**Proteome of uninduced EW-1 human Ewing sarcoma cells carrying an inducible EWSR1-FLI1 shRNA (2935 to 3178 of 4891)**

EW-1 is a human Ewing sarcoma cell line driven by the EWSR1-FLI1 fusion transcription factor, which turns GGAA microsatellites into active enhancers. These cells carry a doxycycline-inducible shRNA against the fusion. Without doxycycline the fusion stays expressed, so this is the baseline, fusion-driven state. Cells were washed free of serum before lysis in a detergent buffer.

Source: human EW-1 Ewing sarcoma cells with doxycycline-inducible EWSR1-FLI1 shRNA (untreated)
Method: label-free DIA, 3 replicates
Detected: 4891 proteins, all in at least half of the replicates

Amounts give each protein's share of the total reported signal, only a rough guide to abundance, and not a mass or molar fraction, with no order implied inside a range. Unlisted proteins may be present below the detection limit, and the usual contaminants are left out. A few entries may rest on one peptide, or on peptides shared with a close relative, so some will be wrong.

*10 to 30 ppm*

| symbol | accession | protein name |
| --- | --- | --- |
| AARS2 | Q5JTZ9 | Alanine--tRNA ligase, mitochondrial |
| AARSD1 | Q9BTE6 | Alanyl-tRNA editing protein Aarsd1 |
| ABCC1 | P33527 | Multidrug resistance-associated protein 1 |
| ABT1 | Q9ULW3 | Activator of basal transcription 1 |
| ACTN2 | P35609 | Alpha-actinin-2 |
| ADO | Q96SZ5 | 2-aminoethanethiol dioxygenase |
| AGPAT1 | Q99943 | 1-acyl-sn-glycerol-3-phosphate acyltransferase alpha |
| AGPAT5 | Q9NUQ2 | 1-acyl-sn-glycerol-3-phosphate acyltransferase epsilon |
| AKAP17A | Q02040 | A-kinase anchor protein 17A |
| ALG1 | Q9BT22 | Chitobiosyldiphosphodolichol beta-mannosyltransferase |
| ANK1 | P16157 | Ankyrin-1 |
| ANTXR1 | Q9H6X2 | Anthrax toxin receptor 1 |
| AP3S1 | Q92572 | AP-3 complex subunit sigma-1 |
| APPL1 | Q9UKG1 | DCC-interacting protein 13-alpha |
| ARHGAP30 | Q7Z6I6 | Rho GTPase-activating protein 30 |
| ARHGAP31 | Q2M1Z3 | Rho GTPase-activating protein 31 |
| ARSB | P15848 | Arylsulfatase B |
| ASMTL | O95671 | Probable bifunctional dTTP/UTP pyrophosphatase/methyltransferase protein |
| ATAD3B | Q5T9A4 | ATPase family AAA domain-containing protein 3B |
| ATG9A | Q7Z3C6 | Autophagy-related protein 9A |
| ATP6V0A2 | Q9Y487 | V-type proton ATPase 116 kDa subunit a 2 |
| BCKDHB | P21953 | 2-oxoisovalerate dehydrogenase subunit beta, mitochondrial |
| BRD3 | Q15059 | Bromodomain-containing protein 3 |
| BRD4 | O60885 | Bromodomain-containing protein 4 |
| BUD23 | O43709 | 18S rRNA (guanine-N(7))-methyltransferase |
| CASC3 | O15234 | Protein CASC3 |
| CC2D1B | Q5T0F9 | Coiled-coil and C2 domain-containing protein 1B |
| CCDC158 | Q5M9N0 | Coiled-coil domain-containing protein 158 |
| CD59 | P13987 | CD59 glycoprotein |
| CDK7 | P50613 | Cyclin-dependent kinase 7 |
| CDKAL1 | Q5VV42 | Threonylcarbamoyladenosine tRNA methylthiotransferase |
| CHD1L | Q86WJ1 | Chromodomain-helicase-DNA-binding protein 1-like |
| CHID1 | Q9BWS9 | Chitinase domain-containing protein 1 |
| CISD1 | Q9NZ45 | CDGSH iron-sulfur domain-containing protein 1 |
| CLTCL1 | P53675 | Clathrin heavy chain 2 |
| CMAS | Q8NFW8 | N-acylneuraminate cytidylyltransferase |
| COG8 | Q96MW5 | Conserved oligomeric Golgi complex subunit 8 |
| COQ5 | Q5HYK3 | 2-methoxy-6-polyprenyl-1,4-benzoquinol methylase, mitochondrial |
| CRYBG3 | Q68DQ2 | Very large A-kinase anchor protein |
| CTCF | P49711 | Transcriptional repressor CTCF |
| CWC22 | Q9HCG8 | Pre-mRNA-splicing factor CWC22 homolog |
| DCUN1D5 | Q9BTE7 | DCN1-like protein 5 |
| DDAH1 | O94760 | N(G),N(G)-dimethylarginine dimethylaminohydrolase 1 |
| DDX31 | Q9H8H2 | ATP-dependent DNA helicase DDX31 |
| DDX41 | Q9UJV9 | Probable ATP-dependent RNA helicase DDX41 |
| DDX51 | Q8N8A6 | ATP-dependent RNA helicase DDX51 |
| DECR2 | Q9NUI1 | Peroxisomal 2,4-dienoyl-CoA reductase [(3E)-enoyl-CoA-producing] |
| DES | P17661 | Desmin |
| DHRS7 | Q9Y394 | Dehydrogenase/reductase SDR family member 7 |
| DHX57 | Q6P158 | Putative ATP-dependent RNA helicase DHX57 |
| DMAC1 | Q96GE9 | Distal membrane-arm assembly complex protein 1 |
| DNAAF10 | Q96MX6 | Dynein axonemal assembly factor 10 |
| DNAH9 | Q9NYC9 | Dynein axonemal heavy chain 9 |
| DNAJC3 | Q13217 | DnaJ homolog subfamily C member 3 |
| DSG2 | Q14126 | Desmoglein-2 |
| DUOX1 | Q9NRD9 | Dual oxidase 1 |
| DVL2 | O14641 | Segment polarity protein dishevelled homolog DVL-2 |
| ECD | O95905 | Protein ecdysoneless homolog |
| EIF2AK4 | Q9P2K8 | eIF-2-alpha kinase GCN2 |
| EIF2D | P41214 | Eukaryotic translation initiation factor 2D |
| ELMOD2 | Q8IZ81 | ELMO domain-containing protein 2 |
| ELOVL5 | Q9NYP7 | Very long chain fatty acid elongase 5 |
| ENPP1 | P22413 | Ectonucleotide pyrophosphatase/phosphodiesterase family member 1 |
| ENSA | O43768 | Alpha-endosulfine |
| ERMP1 | Q7Z2K6 | Endoplasmic reticulum metallopeptidase 1 |
| ETFDH | Q16134 | Electron transfer flavoprotein-ubiquinone oxidoreductase, mitochondrial |
| EXOSC4 | Q9NPD3 | Exosome complex component RRP41 |
| FAM3C | Q92520 | Protein FAM3C |
| FAM50A | Q14320 | Protein FAM50A |
| FARP1 | Q9Y4F1 | FERM, ARHGEF and pleckstrin domain-containing protein 1 |
| FJX1 | Q86VR8 | Four-jointed box protein 1 |
| FLAD1 | Q8NFF5 | FAD synthase |
| FLT1 | P17948 | Vascular endothelial growth factor receptor 1 |
| GDPD5 | Q8WTR4 | Glycerophosphodiester phosphodiesterase domain-containing protein 5 |
| GEMIN2 | O14893 | Gem-associated protein 2 |
| GHITM | Q9H3K2 | Growth hormone-inducible transmembrane protein |
| GMPPA | Q96IJ6 | Mannose-1-phosphate guanylyltransferase regulatory subunit alpha |
| GOLPH3 | Q9H4A6 | Golgi phosphoprotein 3 |
| GRB2 | P62993 | Growth factor receptor-bound protein 2 |
| GTF3C2 | Q8WUA4 | General transcription factor 3C polypeptide 2 |
| GTF3C5 | Q9Y5Q8 | General transcription factor 3C polypeptide 5 |
| H1-0 | P07305 | Histone H1.0 |
| H3-4 | Q16695 | Histone H3.1t |
| H6PD | O95479 | GDH/6PGL endoplasmic bifunctional protein |
| HAGH | Q16775 | Hydroxyacylglutathione hydrolase, mitochondrial |
| HERC2 | O95714 | E3 ubiquitin-protein ligase HERC2 |
| HIBADH | P31937 | 3-hydroxyisobutyrate dehydrogenase, mitochondrial |
| HLA-G | P17693 | HLA class I histocompatibility antigen, alpha chain G |
| INPP5D | Q92835 | Phosphatidylinositol 3,4,5-trisphosphate 5-phosphatase 1 |
| IRF6 | O14896 | Interferon regulatory factor 6 |
| ISOC1 | Q96CN7 | Isochorismatase domain-containing protein 1 |
| IWS1 | Q96ST2 | Protein IWS1 homolog |
| JPT2 | Q9H910 | Jupiter microtubule associated homolog 2 |
| KAT7 | O95251 | Histone acetyltransferase KAT7 |
| KBTBD11 | O94819 | Kelch repeat and BTB domain-containing protein 11 |
| KHDRBS3 | O75525 | KH domain-containing, RNA-binding, signal transduction-associated protein 3 |
| KIF21A | Q7Z4S6 | Kinesin-like protein KIF21A |
| KIFC1 | Q9BW19 | Kinesin-like protein KIFC1 |
| LDHAL6A | Q6ZMR3 | L-lactate dehydrogenase A-like 6A |
| LMAN2L | Q9H0V9 | VIP36-like protein |
| LPCAT3 | Q6P1A2 | Lysophospholipid acyltransferase 5 |
| LRRC8C | Q8TDW0 | Volume-regulated anion channel subunit LRRC8C |
| LRWD1 | Q9UFC0 | Leucine-rich repeat and WD repeat-containing protein 1 |
| LTV1 | Q96GA3 | Protein LTV1 homolog |
| LYN | P07948 | Tyrosine-protein kinase Lyn |
| MAB21L4 | Q08AI8 | Protein mab-21-like 4 |
| MAD1L1 | Q9Y6D9 | Mitotic spindle assembly checkpoint protein MAD1 |
| MBOAT7 | Q96N66 | Membrane-bound acylglycerophosphatidylinositol O-acyltransferase MBOAT7 |
| MCAT | Q8IVS2 | Malonyl-CoA-acyl carrier protein transacylase, mitochondrial |
| METTL1 | Q9UBP6 | tRNA (guanine-N(7)-)-methyltransferase |
| METTL13 | Q8N6R0 | eEF1A lysine and N-terminal methyltransferase |
| MGA | Q8IWI9 | MAX gene-associated protein |
| MMRN2 | Q9H8L6 | Multimerin-2 |
| MORC3 | Q14149 | MORC family CW-type zinc finger protein 3 |
| MPG | P29372 | DNA-3-methyladenine glycosylase |
| MRPL16 | Q9NX20 | Large ribosomal subunit protein uL16m |
| MRPL28 | Q13084 | Large ribosomal subunit protein bL28m |
| MRPL43 | Q8N983 | Large ribosomal subunit protein mL43 |
| MRPS11 | P82912 | Small ribosomal subunit protein uS11m |
| MRPS6 | P82932 | Small ribosomal subunit protein bS6m |
| MSH3 | P20585 | DNA mismatch repair protein Msh3 |
| MXRA7 | P84157 | Matrix-remodeling-associated protein 7 |
| MYL6 | P60660 | Myosin light polypeptide 6 |
| MYO5A | Q9Y4I1 | Unconventional myosin-Va |
| MYO6 | Q9UM54 | Unconventional myosin-VI |
| NAA35 | Q5VZE5 | N-alpha-acetyltransferase 35, NatC auxiliary subunit |
| NAGA | P17050 | Alpha-N-acetylgalactosaminidase |
| NARS2 | Q96I59 | Asparaginyl-tRNA synthetase |
| NCBP2 | P52298 | Nuclear cap-binding protein subunit 2 |
| NCSTN | Q92542 | Nicastrin |
| NDC1 | Q9BTX1 | Nucleoporin NDC1 |
| NDUFA8 | P51970 | NADH dehydrogenase [ubiquinone] 1 alpha subcomplex subunit 8 |
| NDUFB6 | O95139 | NADH dehydrogenase [ubiquinone] 1 beta subcomplex subunit 6 |
| NEDD1 | Q8NHV4 | Protein NEDD1 |
| NELFA | Q9H3P2 | Negative elongation factor A |
| NELFE | P18615 | Negative elongation factor E |
| NFIC | P08651 | Nuclear factor 1 C-type |
| NGFR | P08138 | Tumor necrosis factor receptor superfamily member 16 |
| NOL7 | Q9UMY1 | U3 small nucleolar RNA-associated protein NOL7 |
| NOP10 | Q9NPE3 | H/ACA ribonucleoprotein complex subunit 3 |
| NQO1 | P15559 | NAD(P)H dehydrogenase [quinone] 1 |
| NTPCR | Q9BSD7 | Cancer-related nucleoside-triphosphatase |
| NUBP1 | P53384 | Cytosolic Fe-S cluster assembly factor NUBP1 |
| NUDT9 | Q9BW91 | ADP-ribose pyrophosphatase, mitochondrial |
| NUP210 | Q8TEM1 | Nuclear pore membrane glycoprotein 210 |
| NUTF2 | P61970 | Nuclear transport factor 2 |
| OGFOD1 | Q8N543 | Prolyl 3-hydroxylase OGFOD1 |
| OSBPL8 | Q9BZF1 | Oxysterol-binding protein-related protein 8 |
| OSTC | Q9NRP0 | Oligosaccharyltransferase complex subunit OSTC |
| OXA1L | Q15070 | Mitochondrial inner membrane protein OXA1L |
| PARG | Q86W56 | Poly(ADP-ribose) glycohydrolase |
| PARVA | Q9NVD7 | Alpha-parvin |
| PBDC1 | Q9BVG4 | Protein PBDC1 |
| PCBD1 | P61457 | Pterin-4-alpha-carbinolamine dehydratase |
| PCK2 | Q16822 | Phosphoenolpyruvate carboxykinase [GTP], mitochondrial |
| PDE12 | Q6L8Q7 | 2',5'-phosphodiesterase 12 |
| PEG10 | Q86TG7 | Retrotransposon-derived protein PEG10 |
| PHF5A | Q7RTV0 | PHD finger-like domain-containing protein 5A |
| PIGK | Q92643 | GPI-anchor transamidase |
| PIGU | Q9H490 | GPI-anchor transamidase component PIGU |
| PINX1 | Q96BK5 | PIN2/TERF1-interacting telomerase inhibitor 1 |
| PKN1 | Q16512 | Serine/threonine-protein kinase N1 |
| PLCH1 | Q4KWH8 | 1-phosphatidylinositol 4,5-bisphosphate phosphodiesterase eta-1 |
| PLCH2 | O75038 | 1-phosphatidylinositol 4,5-bisphosphate phosphodiesterase eta-2 |
| PLS1 | Q14651 | Plastin-1 |
| PNPO | Q9NVS9 | Pyridoxine-5'-phosphate oxidase |
| POLR2G | P62487 | DNA-directed RNA polymerase II subunit RPB7 |
| PPIL3 | Q9H2H8 | Peptidyl-prolyl cis-trans isomerase-like 3 |
| PPP1R9B | Q96SB3 | Neurabin-2 |
| PPP2R5E | Q16537 | Serine/threonine-protein phosphatase 2A 56 kDa regulatory subunit epsilon isoform |
| PRKAG1 | P54619 | 5'-AMP-activated protein kinase subunit gamma-1 |
| PUM2 | Q8TB72 | Pumilio homolog 2 |
| PURB | Q96QR8 | Transcriptional regulator protein Pur-beta |
| QRICH1 | Q2TAL8 | Transcriptional regulator QRICH1 |
| RBBP9 | O75884 | Serine hydrolase RBBP9 |
| RBM5 | P52756 | RNA-binding protein 5 |
| REEP6 | Q96HR9 | Receptor expression-enhancing protein 6 |
| REXO4 | Q9GZR2 | RNA exonuclease 4 |
| RHOB | P62745 | Rho-related GTP-binding protein RhoB |
| RHOC | P08134 | Rho-related GTP-binding protein RhoC |
| RING1 | Q06587 | E3 ubiquitin-protein ligase RING1 |
| RNF123 | Q5XPI4 | E3 ubiquitin-protein ligase RNF123 |
| RPE65 | Q16518 | Retinoid isomerohydrolase |
| RPF1 | Q9H9Y2 | Ribosome production factor 1 |
| RRP7A | Q9Y3A4 | Ribosomal RNA-processing protein 7 homolog A |
| RSF1 | Q96T23 | Remodeling and spacing factor 1 |
| RUFY1 | Q96T51 | RUN and FYVE domain-containing protein 1 |
| SAMD1 | Q6SPF0 | Sterile alpha motif domain-containing protein 1 |
| SAMD9L | Q8IVG5 | Sterile alpha motif domain-containing protein 9-like |
| SBF2 | Q86WG5 | Myotubularin-related protein 13 |
| SCP2 | P22307 | Sterol carrier protein 2 |
| SCPEP1 | Q9HB40 | Retinoid-inducible serine carboxypeptidase |
| SEPTIN8 | Q92599 | Septin-8 |
| SERPINE1 | P05121 | Plasminogen activator inhibitor 1 |
| SLC29A1 | Q99808 | Equilibrative nucleoside transporter 1 |
| SLC30A1 | Q9Y6M5 | Proton-coupled zinc antiporter SLC30A1 |
| SLC35B2 | Q8TB61 | Adenosine 3'-phospho 5'-phosphosulfate transporter 1 |
| SLC4A1 | P02730 | Band 3 anion transport protein |
| SMG8 | Q8ND04 | Nonsense-mediated mRNA decay factor SMG8 |
| SOD1 | P00441 | Superoxide dismutase [Cu-Zn] |
| SPG21 | Q9NZD8 | Maspardin |
| SPNS1 | Q9H2V7 | Protein spinster homolog 1 |
| SPOUT1 | Q5T280 | 28S rRNA (uridine-N(3))-methyltransferase |
| SPRYD4 | Q8WW59 | SPRY domain-containing protein 4 |
| SPTLC2 | O15270 | Serine palmitoyltransferase 2 |
| SQSTM1 | Q13501 | Sequestosome-1 |
| SRR | Q9GZT4 | Serine racemase |
| STRIP1 | Q5VSL9 | Striatin-interacting protein 1 |
| STRN4 | Q9NRL3 | Striatin-4 |
| STX12 | Q86Y82 | Syntaxin-12 |
| STX5 | Q13190 | Syntaxin-5 |
| STX8 | Q9UNK0 | Syntaxin-8 |
| SUMO1 | P63165 | Small ubiquitin-related modifier 1 |
| SYNJ2BP | P57105 | Synaptojanin-2-binding protein |
| TAF5 | Q15542 | Transcription initiation factor TFIID subunit 5 |
| TAMM41 | Q96BW9 | Phosphatidate cytidylyltransferase, mitochondrial |
| TBC1D5 | Q92609 | TBC1 domain family member 5 |
| TEX2 | Q8IWB9 | Testis-expressed protein 2 |
| THNSL1 | Q8IYQ7 | Threonine synthase-like 1 |
| TMEM87A | Q8NBN3 | Transmembrane protein 87A |
| TNRC6B | Q9UPQ9 | Trinucleotide repeat-containing gene 6B protein |
| TP53BP2 | Q13625 | Apoptosis-stimulating of p53 protein 2 |
| TP53RK | Q96S44 | EKC/KEOPS complex subunit TP53RK |
| TRIM33 | Q9UPN9 | E3 ubiquitin-protein ligase TRIM33 |
| TRIR | Q9BQ61 | Telomerase RNA component interacting RNase |
| TUBB4A | P04350 | Tubulin beta-4A chain |
| TUBGCP2 | Q9BSJ2 | Gamma-tubulin complex component 2 |
| UBE2D3 | P61077 | Ubiquitin-conjugating enzyme E2 D3 |
| UBE2G1 | P62253 | Ubiquitin-conjugating enzyme E2 G1 |
| UBQLN1 | Q9UMX0 | Ubiquilin-1 |
| UBQLN2 | Q9UHD9 | Ubiquilin-2 |
| UBR7 | Q8N806 | Putative E3 ubiquitin-protein ligase UBR7 |
| UBXN6 | Q9BZV1 | UBX domain-containing protein 6 |
| UCK2 | Q9BZX2 | Uridine-cytidine kinase 2 |
| UFC1 | Q9Y3C8 | Ubiquitin-fold modifier-conjugating enzyme 1 |
| URB2 | Q14146 | Unhealthy ribosome biogenesis protein 2 homolog |
| VHL | P40337 | von Hippel-Lindau disease tumor suppressor |
| VIL1 | P09327 | Villin-1 |
| VPS51 | Q9UID3 | Vacuolar protein sorting-associated protein 51 homolog |
| WDFY1 | Q8IWB7 | WD repeat and FYVE domain-containing protein 1 |
| XPNPEP3 | Q9NQH7 | Xaa-Pro aminopeptidase 3 |
| YY1 | P25490 | Transcriptional repressor protein YY1 |
| ZFYVE1 | Q9HBF4 | Zinc finger FYVE domain-containing protein 1 |
| ZHX1 | Q9UKY1 | Zinc fingers and homeoboxes protein 1 |